Cricetulus griseus CgPICR_005199 – E3 ubiquitin-protein ligase [A0A3L7HT96]

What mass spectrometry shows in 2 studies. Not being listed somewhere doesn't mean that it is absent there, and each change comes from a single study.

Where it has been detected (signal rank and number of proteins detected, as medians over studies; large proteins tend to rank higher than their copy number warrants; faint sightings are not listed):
- CHO cells: rank 680 of 1100 (1 study)
- V79 cells: rank 1400 of 2200 (1 study)

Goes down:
- CHO DP-12 cells in fed-batch suspension culture, day 8 | concentrated feed (hyperosmolality) vs control medium addition, day 8 | 2.5x (n=4)